KLK10 (Kallikrein-10) in Homo sapiens

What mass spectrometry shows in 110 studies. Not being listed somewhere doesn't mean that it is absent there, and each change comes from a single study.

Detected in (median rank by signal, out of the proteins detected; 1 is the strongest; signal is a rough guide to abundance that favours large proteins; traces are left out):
- stratum corneum: no. 65 of 3500 (1 study)
- saliva (microbial community with Homo sapiens): no. 150 of 1200 (2 studies, 100 to 200)
- uterine fluid: no. 280 of 2400 (1 study)
- skin organoid epidermis: no. 570 of 7100 (1 study)
- epidermis: no. 260 of 1400 (2 studies, 200 to 320)
- sputum: no. 310 of 1800 (3 studies, 140 to 730)
- organotypic epidermis: no. 600 of 6700 (1 study)
- epidermis of skin equivalent: no. 530 of 3700 (1 study)
- head and neck squamous cell carcinoma tumor: no. 920 of 9200 (1 study)
- buccal epithelial cells: no. 210 of 440 (1 study)
- bronchoalveolar lavage fluid: no. 450 of 1900 (2 studies, 420 to 470)
- saliva: no. 330 of 780 (8 studies, middle half 270 to 440)
- sweat: no. 370 of 920 (2 studies, 360 to 380)
- vagina (microbial community with Homo sapiens): no. 280 of 520 (1 study)
- tonsil: no. 960 of 5000 (1 study)
- transplanted colon organoids: no. 1300 of 6700 (1 study)
- dental plaque (microbial community with Homo sapiens): no. 760 of 2500 (1 study)
- esophageal epithelium: no. 830 of 2500 (1 study)
- urine: no. 800 of 2300 (3 studies, 760 to 1500)
- gingival crevicular fluid (Homo sapiens with microbial community): no. 1000 of 2500 (1 study)
- skin: no. 1300 of 3300 (8 studies, middle half 650 to 2500)
- gingiva: no. 890 of 1400 (1 study)
- jejunal enteroids: no. 1900 of 6700 (1 study)
- oral squamous cell carcinoma: no. 1700 of 4600 (1 study)
- cerebrospinal fluid: no. 1000 of 1600 (2 studies, 960 to 1100)
- esophagus: no. 1400 of 2800 (6 studies, 670 to 3700)
- HPAF-II cells: no. 1300 of 2300 (2 studies, 950 to 1700)
- bronchial epithelial cells (Homo sapiens with Severe acute respiratory syndrome coronavirus 2): no. 2100 of 5400 (1 study)
- lung tumor: no. 2400 of 6800 (2 studies, 1400 to 3500)
- melanoma: no. 2300 of 6100 (2 studies, 1500 to 3200)
- bronchial epithelial cells (Homo sapiens with Severe acute respiratory syndrome-related coronavirus): no. 2200 of 5400 (1 study)
- tear fluid: no. 1900 of 3200 (2 studies, 1500 to 2200)
- jejunal enterocytes: no. 2800 of 6200 (1 study)
- colon organoids: no. 2700 of 5400 (2 studies, 1400 to 4100)
- bronchial epithelial cells: no. 2800 of 5500 (1 study)
- enteroids: no. 3000 of 6300 (1 study)
- SNU-C5 cells: no. 3400 of 8000 (1 study)
- SW1990 cells: no. 3500 of 7000 (1 study)
- SNU-C5 cells (Homo sapiens with Escherichia coli): no. 4000 of 9100 (1 study)
- colorectal cancer organoids: no. 3500 of 6400 (1 study)
- KM12 cells: no. 3700 of 6700 (1 study)
- intestinal epithelial cell monolayers: no. 3600 of 5500 (1 study)
- HT-29 cells: no. 4400 of 8000 (4 studies, 1300 to 6600)
- LS180 cells: no. 5300 of 11000 (1 study)
- HaCaT cells (Homo sapiens with Human alphaherpesvirus 1): no. 3900 of 5800 (1 study)
- HPAC cells: no. 4200 of 6100 (1 study)
- gastric cancer cell lines: no. 4700 of 7500 (1 study)
- ovarian tumor: no. 5700 of 8900 (1 study)
- lung: no. 5800 of 8800 (1 study)
- HaCaT cells: no. 5600 of 8400 (3 studies, 3300 to 6400)

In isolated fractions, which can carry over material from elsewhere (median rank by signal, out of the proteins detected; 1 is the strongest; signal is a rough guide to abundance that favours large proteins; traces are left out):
- colorectal cancer organoids, culture medium: no. 4 of 3700 (1 study)
- Capan-2 cells, culture medium: no. 8 of 560 (1 study)
- HT-29 cells, culture medium: no. 27 of 2200 (1 study)
- HaCaT cells, culture medium: no. 47 of 1100 (3 studies, 15 to 51)
- COLO 205 cells, culture medium: no. 67 of 2200 (1 study)
- LoVo cells, culture medium: no. 95 of 2100 (1 study)
- AsPC-1 cells, culture medium: no. 77 of 1300 (1 study)
- A431 cells, culture medium: no. 91 of 1100 (1 study)
- keratinocytes, culture medium: no. 100 of 1400 (2 studies, 87 to 120)
- HT-29 cells, extracellular vesicles: no. 130 of 2300 (1 study)
- MDA-MB-468 cells, culture medium: no. 150 of 2400 (1 study)
- salivary pellicle, pellicle: no. 69 of 450 (1 study)
- HBEC34-KT cells, culture medium: no. 170 of 1400 (1 study)
- salivary pellicle, 3-min pellicle: no. 93 of 350 (1 study)
- HNSCC cell lines, culture medium: no. 320 of 3000 (1 study)
- bronchial epithelial cells, mucus: no. 380 of 4000 (1 study)
- BxPC-3 cells, culture medium: no. 330 of 2600 (1 study)
- HCT116 cells, culture medium: no. 410 of 2500 (1 study)
- nasal epithelial cells, mucus: no. 520 of 4000 (1 study)
- colorectal cancer cell lines, culture medium: no. 540 of 4100 (1 study)
- COLO 205 cells, extracellular vesicles: no. 420 of 2100 (1 study)
- SW480 cells, culture medium: no. 560 of 3700 (2 studies, 200 to 920)
- LoVo cells, extracellular vesicles: no. 420 of 2000 (1 study)
- LS1034 cells, culture medium: no. 850 of 5700 (1 study)
- pancreatic ductal adenocarcinoma cells, secretome: no. 620 of 3100 (1 study)
- pancreatic cancer cell lines, culture medium: no. 750 of 2900 (2 studies, 400 to 1100)
- cancer-associated fibroblasts, culture medium: no. 980 of 4100 (1 study)
- pancreatic cancer cell lines, cell surface: no. 1000 of 3600 (1 study)
- lung cancer cell lines, culture medium: no. 1200 of 4100 (1 study)

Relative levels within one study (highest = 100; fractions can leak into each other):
- HCC1937 cells 100, HCC1187 cells 24, HCC1954 cells 18, HCC1569 cells 15, down to BT-549 cells 9
- HCC1143 cells 100, HCC38 cells 56, SUM149PT cells 25, BT-20 cells 18, down to T47D cells 12
- HCC1937 cells 100, SUM185PE cells 11, MDA-MB-468 cells 10, MDA-MB-453 cells 9, down to BT-549 cells 7
- MIA PaCa-2 cells 100, SW1990 cells 64, HPAC cells 37, Panc 10.05 cells 22, down to AsPC-1 cells 21

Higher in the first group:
- albumin-depleted amniotic fluid from pregnant women | about 31-33 weeks vs about 20 weeks of gestation | 1.8-fold (n=7)
- amniotic fluid supernatant from human fetal pregnancies | myelomeningocele vs healthy fetuses | 1.7-fold (n=18)
- primary normal human bronchial epithelial cells (NHBE) grown in culture | DZNep vs vehicle, mock-infected | 2.9-fold (n=6)
- primary normal human bronchial epithelial cells (NHBE) grown in culture | DZNep vs vehicle, SARS-CoV infected | 2.2-fold (n=6)
- primary normal human bronchial epithelial cells (NHBE) grown in culture | DZNep vs vehicle, SARS-CoV-2 infected | 2.3-fold (n=6)
- primary normal human bronchial epithelial cells (NHBE) grown in culture | SARS-CoV-2 infection vs mock, both vehicle-treated | 1.8-fold (n=6)
- differentiated epithelial cells of human colon organoids grown in vitro vs stem cells of human colon organoids grown in vitro | differentiated cells vs stem cells | 1.8-fold (n=3)
- goblet cells of human colon organoids grown in vitro vs stem cells of human colon organoids grown in vitro | goblet cells vs stem cells | 2.2-fold (n=3)
- human HT29 colorectal cancer cells | PHD2 and GSTP1 double knockout vs control | 4.7-fold (n=3)
- laser-microdissected inner epidermis (excluding stratum corneum) of human skin biopsies | lesional vs non-lesional skin of psoriasis patients | 2.3-fold (n=8)
- laser-microdissected inner epidermis (excluding stratum corneum) of human skin biopsies | lesional psoriasis skin vs healthy control skin | 2.4-fold (n=8)
- human PaTu-8902 pancreatic cancer cells | 500 nM brequinar (7 days) vs DMSO | 1.4-fold (n=3)
- skin tape strips from adults with moderate-to-severe atopic dermatitis, abrocitinib arm | abrocitinib 4 weeks vs before treatment, lesional skin | 2-fold (n=11)
- human SW1222 colorectal cancer cells | hypoxia vs normoxia, both at pH 6.4 | 2.1-fold (n=3)
- human SW1222 colorectal cancer cells | acidic pH 6.4 vs pH 7.4, both in hypoxia | 2.7-fold (n=3)

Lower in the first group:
- human 22Rv1 prostate cancer cells vs human RWPE-1 benign prostate epithelial cells | 22Rv1 prostate cancer cells vs benign RWPE-1 cells, both in MEM | quantified only in RWPE-1 MEM (n=3)
- human A431 epidermoid carcinoma cells | gefitinib (48 h) vs untreated, both with control siRNA | 1.4-fold (n=3)
- conditioned medium of human DiFi colorectal cancer cells | 3D bioreactor vs 2D plate culture, exomeres | quantified only in Exomere 2D (n=3)
- conditioned medium of human DiFi colorectal cancer cells | 3D bioreactor vs 2D plate culture, supermeres | quantified only in Supermere 2D (n=3)
- human jejunal enteroids derived from adult stem cells | apical-out suspension culture vs Matrigel culture, both in differentiation medium for 6 days | 8.5-fold (n=4)
- human LNCaP prostate cancer cells vs human RWPE-1 benign prostate epithelial cells | LNCaP prostate cancer cells vs benign RWPE-1 cells, both in MEM | quantified only in RWPE-1 MEM (n=3)
- human PC3 prostate cancer cells vs human RWPE-1 benign prostate epithelial cells | PC3 prostate cancer cells vs benign RWPE-1 cells, both in MEM | quantified only in RWPE-1 MEM (n=3)
- human SNU-C5 colorectal cancer cells | EPEC-0 infection (2 h) vs uninfected | 1.4-fold (n=2)
- human SNU-C5 colorectal cancer cells | EPEC-1 infection (2 h) vs uninfected | 1.8-fold (n=2)
- human SNU-C5 colorectal cancer cells | EPEC-1 TirAA infection (2 h) vs uninfected | 1.5-fold (n=2)

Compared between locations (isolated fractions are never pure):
- Homo sapiens | cultured fibroblasts vs cultured keratinocytes | quantified only in keratinocytes (n=5)
- conditioned medium of human DiFi colorectal cancer cells | supermeres vs extracellular vesicle pellet, 2D culture | 5.8-fold higher (n=3)
- Homo sapiens | PC3 vs 22RV1 cells, both vehicle controls in full medium | quantified only in 22RV1 control (n=2)